# Homo sapiens CCHC-type zinc finger nucleic acid binding protein (CNBP) (entries 1 to 230 of 923)

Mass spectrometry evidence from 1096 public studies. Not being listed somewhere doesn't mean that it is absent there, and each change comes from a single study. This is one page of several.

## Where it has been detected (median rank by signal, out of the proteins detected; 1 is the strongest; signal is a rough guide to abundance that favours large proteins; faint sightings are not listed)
* H1975 cells  #120 of 3000 (1 study)
* QBI-293 cells  #220 of 7000 (1 study)
* MD55A3 cells  #260 of 7700 (1 study)
* KG-1a cells  #260 of 6000 (1 study)
* PANC-1 and stellate cell co-culture  #170 of 2200 (1 study)
* MCF7-TR cells  #140 of 1300 (1 study)
* aortic smooth muscle cells  #290 of 5300 (1 study)
* iPSC-derived midbrain progenitor cells  #330 of 6700 (1 study)
* KG-1 cells  #320 of 6000 (1 study)
* RS4;11 cells  #330 of 5800 (1 study)
* PL-21 cells  #330 of 5700 (1 study)
* H9 embryonic stem cells  #300 of 4600 (1 study)
* mobilized peripheral blood CD34+ cells  #400 of 8300 (1 study)
* trophectoderm-like cells  #420 of 8600 (1 study)
* DAOY cells  #370 of 5900 (2 studies, 180 to 560)
* hESC-derived organoids  #420 of 7200 (1 study)
* EOL-1 cells  #380 of 5900 (1 study)
* SIG-M5 cells  #380 of 5800 (1 study)
* MM6 cells  #390 of 5900 (1 study)
* UT-7 cells  #400 of 5900 (1 study)
* mammary epithelial and breast cancer cell lines  #340 of 4300 (1 study)
* A2780 cells  #450 of 7300 (3 studies, 350 to 1400)
* SKM-1 cells  #410 of 6000 (1 study)
* PSN1 cells  #500 of 8900 (1 study)
* OCI-AML5 cells  #410 of 5900 (1 study)
* ME-1 cells  #410 of 5800 (1 study)
* H1299 cells  #410 of 5900 (2 studies, 350 to 480)
* Mono-Mac-6 cells  #420 of 6000 (1 study)
* SU-DIPGXIII cells  #280 of 2600 (1 study)
* PLB-985 cells  #430 of 5900 (1 study)
* CD34+ hematopoietic stem/progenitor cells  #470 of 7000 (1 study)
* hematopoietic stem cells  #330 of 3500 (1 study)
* HEL92.1.7 cells  #430 of 5800 (1 study)
* JSQ-3 cells  #330 of 3300 (1 study)
* imBMEP-A cells  #350 of 3500 (1 study)
* frontal lobe  #330 of 3000 (1 study)
* SK-MEL-2 cells  #510 of 6600 (1 study)
* head and neck squamous cell carcinoma tumor  #610 of 9200 (1 study)
* Huh7 xenograft tumor (Homo sapiens with Mus musculus)  #420 of 4400 (1 study)
* leukemic stem/progenitor cells  #570 of 7800 (1 study)
* HK-2 cells (Homo sapiens with Severe acute respiratory syndrome coronavirus 2)  #430 of 4300 (1 study)
* SQ20B cells  #380 of 3200 (1 study)
* HT-1080 cells  #460 of 4600 (4 studies, 140 to 4500)
* lymphoma cell lines  #640 of 9100 (1 study)
* BE(2)-C cells  #500 of 5400 (2 studies, 240 to 750)
* BLM cells  #600 of 7700 (1 study)
* OVCAR-8 cells  #540 of 6000 (3 studies, 500 to 2300)
* OCI cells  #370 of 2900 (1 study)
* LM3 cells  #510 of 5300 (1 study)
* Panc-1 cells  #530 of 5600 (8 studies, middle half 380 to 680)
* H441 cells  #630 of 7600 (3 studies, 560 to 1700)
* NT2-D1 cells  #500 of 4800 (1 study)
* JeKo-1 cells  #550 of 5500 (1 study)
* follicular fluid  #230 of 980 (1 study)
* pluripotent stem cells  #560 of 5600 (1 study)
* ML-2 cells  #580 of 5800 (1 study)
* SD-1 cells  #580 of 5700 (1 study)
* epithelial cells  #410 of 2900 (1 study)
* SK-MEL-239 cells  #540 of 4700 (1 study)
* low-grade serous ovarian carcinoma cell lines  #590 of 5500 (1 study)
* CHME3 cells  #500 of 3800 (1 study)
* SK-N-SH cells (Homo sapiens with Severe acute respiratory syndrome coronavirus 2)  #560 of 4600 (1 study)
* MIA PaCa-2 cells  #580 of 5000 (12 studies, middle half 440 to 840)
* H1944 cells  #430 of 2700 (1 study)
* AC16 cells (Homo sapiens with Severe acute respiratory syndrome coronavirus 2)  #550 of 4400 (1 study)
* telencephalic organoids  #650 of 5900 (1 study)
* IMR-32 cells  #480 of 3200 (1 study)
* Merkel cell carcinoma xenograft tumor (Homo sapiens with Mus musculus)  #880 of 11000 (1 study)
* induced hepatocytes  #660 of 5900 (1 study)
* HPDE cells  #430 of 2500 (1 study)
* cancer cell lines  #740 of 7300 (1 study)
* iPSC-derived endothelial cells  #720 of 6700 (1 study)
* 2102Ep cells  #500 of 3200 (1 study)
* SW1990 cells  #760 of 7000 (1 study)
* choroid plexus organoids  #720 of 6300 (1 study)
* kidney organoids  #560 of 3800 (2 studies, 510 to 620)
* NB4 cells  #640 of 4900 (2 studies, 360 to 920)
* pericytes (Homo sapiens with Human immunodeficiency virus 1 with Severe acute respiratory syndrome coronavirus 2)  #740 of 6500 (1 study)
* MOLM-13 cells  #640 of 4800 (4 studies, 270 to 4200)
* LPS141 cells  #770 of 6600 (1 study)
* LS180 cells  #990 of 11000 (1 study)
* OCI-AML2 cells  #640 of 4400 (2 studies, 380 to 900)
* HUVEC-CS cells  #760 of 5900 (1 study)
* ascending colon  #470 of 2300 (1 study)
* tumor  #790 of 6200 (1 study)
* Kasumi-1 cells  #710 of 5000 (2 studies, 390 to 1000)
* MDA-MB-436 cells  #400 of 1600 (1 study)
* Panc 10.05 cells  #740 of 5500 (1 study)
* SW620 cells  #810 of 6500 (5 studies, 710 to 2900)
* NCI-H660 cells  #980 of 9500 (1 study)
* cholangiocytes  #870 of 7500 (1 study)
* MelJuSo cells  #720 of 5000 (2 studies, 620 to 820)
* Huh-7 Lunet cells  #530 of 2700 (1 study)
* neural progenitor cells  #770 of 5700 (5 studies, 590 to 1200)
* OCI-AML3 cells  #650 of 4100 (3 studies, 520 to 960)
* A431/CCKBR cells  #620 of 3500 (1 study)
* SK-BR-3 cells  #790 of 5600 (3 studies, 590 to 2400)
* OCI-Ly1 cells  #940 of 7900 (1 study)
* ECRF24 cells  #610 of 3300 (1 study)
* BJ-5ta cells  #850 of 6400 (1 study)
* SK-MEL-147 cells  #950 of 8000 (1 study)
* intestine  #500 of 2200 (1 study)
* HEK293T cells  #780 of 5300 (38 studies, middle half 440 to 1600)
* NCI-H1975 cells  #970 of 7900 (1 study)
* U937 cells  #830 of 5800 (5 studies, 490 to 1700)
* ALL-SIL cells  #630 of 3300 (1 study)
* 1BR3-hTERT cells  #950 of 7400 (1 study)
* MV4-11 cells  #850 of 6000 (5 studies, 350 to 3400)
* HEK293 Flp-In cells  #1000 of 8400 (1 study)
* DKFZ-BT40 cells  #830 of 5600 (1 study)
* TEX cells  #910 of 6800 (1 study)
* LS174T cells  #770 of 4700 (2 studies, 630 to 900)
* fibroblasts (Homo sapiens with human cytomegalovirus)  #900 of 6600 (1 study)
* K562 cells  #870 of 6000 (20 studies, middle half 660 to 1200)
* SH-SY5Y cells  #940 of 7000 (15 studies, middle half 690 to 1500)
* chorionic villus  #290 of 680 (1 study)
* H460 cells  #780 of 4800 (2 studies, 180 to 1400)
* THP-1 cells (Homo sapiens with Semliki Forest virus)  #790 of 4900 (1 study)
* SW480 and SW620 cells  #690 of 3700 (1 study)
* prostate cancer cells  #970 of 7100 (3 studies, 93 to 3100)
* SK-N-BE(2) cells  #930 of 6600 (2 studies, 800 to 1100)
* umbilical vein endothelial cells  #700 of 3600 (4 studies, 450 to 2500)
* pancreatic tumor  #1000 of 7600 (3 studies, 530 to 3100)
* naive T cells  #860 of 5400 (1 study)
* C-28/I2 cells  #720 of 3800 (1 study)
* medulloblastoma  #990 of 7200 (1 study)
* neuroblastoma cells  #570 of 2300 (2 studies, 330 to 810)
* OE33 cells  #800 of 4600 (2 studies, 740 to 860)
* SW1463 cells  #1100 of 8600 (1 study)
* Caki-1 cells  #690 of 3400 (1 study)
* alveolar type 2 epithelial cells  #610 of 2600 (1 study)
* SK-N-BE(2) cells (Homo sapiens with Human alphaherpesvirus 3)  #900 of 5600 (1 study)
* lung microvascular endothelial cells  #820 of 4600 (1 study)
* SK-N-BE(2)-C cells  #840 of 4700 (1 study)
* EBC-1 cells  #860 of 5000 (2 studies, 800 to 930)
* triple-negative breast cancer cells  #580 of 2300 (1 study)
* neural stem cells  #1100 of 8400 (2 studies, 730 to 1500)
* 293T cells (Homo sapiens with Severe acute respiratory syndrome coronavirus 2)  #1100 of 7600 (1 study)
* A-498 cells  #900 of 5300 (2 studies, 730 to 1100)
* Hep3B2.1-7 cells  #1000 of 6600 (1 study)
* monocyte-derived dendritic cells  #570 of 2100 (1 study)
* gastric cancer cell lines  #1100 of 7500 (1 study)
* 293T cells  #910 of 5400 (2 studies, 670 to 1100)
* LNCaP cells  #980 of 6100 (6 studies, 580 to 2300)
* HSMM-C3 cells  #800 of 4100 (1 study)
* Huh7 cells (Homo sapiens with Zika virus)  #530 of 1800 (1 study)
* KBM-7 cells  #1100 of 7500 (1 study)
* T cells  #810 of 4200 (6 studies, 490 to 1800)
* HEK293A cells  #830 of 4400 (1 study)
* RKO cells  #970 of 5900 (7 studies, 410 to 1800)
* PL45 cells  #630 of 2500 (1 study)
* NLF cells  #760 of 3600 (1 study)
* HFFF-TERT fibroblasts (Homo sapiens with human cytomegalovirus)  #1100 of 7300 (1 study)
* U2OS cells  #920 of 5200 (16 studies, middle half 720 to 1400)
* nasal epithelium ALI culture  #840 of 4300 (1 study)
* UM-UC-3 cells  #830 of 4100 (2 studies, 820 to 840)
* iPSC-derived neurons  #1100 of 6800 (6 studies, 240 to 1300)
* Jurkat cells  #1000 of 5900 (18 studies, middle half 630 to 1600)
* BT40 cells  #880 of 4600 (1 study)
* activated CD4+ T cells  #760 of 3400 (1 study)
* hTERT RPE-1 cells  #1100 of 7100 (3 studies, 300 to 2000)
* PC-3 and PC-3M cells  #670 of 2600 (1 study)
* AML cells  #1000 of 6000 (3 studies, 410 to 3100)
* BEAS-2B cells  #950 of 5100 (2 studies, 780 to 1100)
* A431 cells  #1000 of 6200 (4 studies, 400 to 1600)
* granulosa cells  #910 of 4600 (3 studies, 650 to 1600)
* HEK293T cells (Homo sapiens with Severe acute respiratory syndrome coronavirus 2)  #970 of 5200 (1 study)
* MCF7 and T47D cells  #1200 of 7400 (1 study)
* T2 cells  #920 of 4700 (1 study)
* cultured adipocytes  #1000 of 6000 (1 study)
* OV81.2 cells  #1100 of 7200 (1 study)
* SiHa cells (Homo sapiens with Human papillomavirus type 16)  #850 of 3900 (1 study)
* nasal epithelium ALI culture (Homo sapiens with Severe acute respiratory syndrome coronavirus 2)  #890 of 4300 (1 study)
* MFM223 and MDA-MB-231 cells  #1100 of 6900 (1 study)
* KM12 cells  #1100 of 6700 (1 study)
* astrocytes  #870 of 4000 (3 studies, 760 to 2200)
* DU145 cells  #1100 of 6000 (1 study)
* A549-ACE2 cells  #1000 of 5400 (2 studies, 780 to 1200)
* HMy2.C1R cells  #1200 of 7700 (1 study)
* induced regulatory T cells  #820 of 3500 (1 study)
* colon  #960 of 4800 (3 studies, 750 to 2100)
* SCC61 cells  #800 of 3300 (1 study)
* HSB-2 cells  #800 of 3300 (1 study)
* DLD-1 cells  #860 of 3800 (9 studies, middle half 550 to 1500)
* bone marrow plasma cells  #980 of 4900 (2 studies, 420 to 1600)
* A549-ACE2 cells (Homo sapiens with Severe acute respiratory syndrome coronavirus 2)  #1000 of 5400 (2 studies, 740 to 1300)
* iPSC-derived myoblasts  #1100 of 5700 (1 study)
* MUTZ-3 cells  #910 of 4200 (1 study)
* ACHN cells  #820 of 3400 (1 study)
* induced pluripotent stem cells  #1200 of 7300 (18 studies, middle half 560 to 2100)
* HEL cells  #1000 of 5500 (1 study)
* HCT116 cells  #1000 of 4900 (31 studies, middle half 750 to 1700)
* A549 cells (Homo sapiens with Influenza B virus)  #1000 of 5300 (1 study)
* U-87 MG cells  #1200 of 7400 (3 studies, 850 to 1300)
* RPE1 cells  #890 of 3800 (4 studies, 470 to 1700)
* double-positive cells  #1100 of 5800 (1 study)
* WaGa cells (Homo sapiens with Merkel cell polyomavirus)  #940 of 4200 (1 study)
* HFF-1 cells  #920 of 4000 (3 studies, 840 to 5800)
* MOLT-4 cells  #1100 of 5600 (2 studies, 920 to 1200)
* coronary artery endothelial cells  #1000 of 4700 (3 studies, 510 to 1800)
* bronchoalveolar lavage fluid  #650 of 2000 (1 study)
* Huh7 cells (Homo sapiens with Severe acute respiratory syndrome coronavirus 2)  #1100 of 5900 (2 studies, 690 to 1500)
* renal proximal tubular epithelial cells (Homo sapiens with BK polyomavirus)  #1300 of 7500 (1 study)
* CD4+ CAR-T cells  #1000 of 5100 (1 study)
* ReN-derived astrocytes  #710 of 2300 (1 study)
* WM-266-4 cells  #730 of 2500 (1 study)
* synovial membrane  #1200 of 7000 (1 study)
* P12-ICHIKAWA cells  #850 of 3300 (1 study)
* RH36 cells  #970 of 4300 (1 study)
* NCI-H1650 cells  #860 of 3300 (1 study)
* CD4+ T cells  #1300 of 7700 (3 studies, 260 to 4800)
* Huh7 cells (Homo sapiens with Poliovirus)  #630 of 1800 (1 study)
* MDA-MB-231 cells  #960 of 4100 (34 studies, middle half 590 to 1400)
* T-ALL cells  #1000 of 4800 (2 studies, 280 to 1800)
* NCI-H23 cells  #1100 of 5400 (2 studies, 1000 to 1200)
* MOLT-16 cells  #880 of 3400 (1 study)
* BT-20 cells  #1400 of 8100 (1 study)
* renal proximal tubular epithelial cells  #1300 of 7500 (1 study)
* KGN cells  #980 of 4100 (3 studies, 860 to 1200)
* SUIT-2 cells  #740 of 2300 (2 studies, 580 to 890)
* SK-OV-3 cells  #970 of 3900 (3 studies, 290 to 3200)
* CCRF-CEM cells  #930 of 3600 (1 study)
* pancreatic ductal adenocarcinoma cells  #590 of 1400 (1 study)
* U251 cells  #1100 of 5400 (3 studies, 480 to 1400)
* H4 neuroglioma cells  #910 of 3500 (1 study)
* 92-1 cells  #840 of 2900 (1 study)
* pericytes (Homo sapiens with Severe acute respiratory syndrome coronavirus 2)  #1300 of 6500 (1 study)
* HL-60 cells  #960 of 3800 (5 studies, 750 to 1100)
* oral squamous cell carcinoma  #1100 of 4600 (1 study)
* H1792 cells  #850 of 2900 (1 study)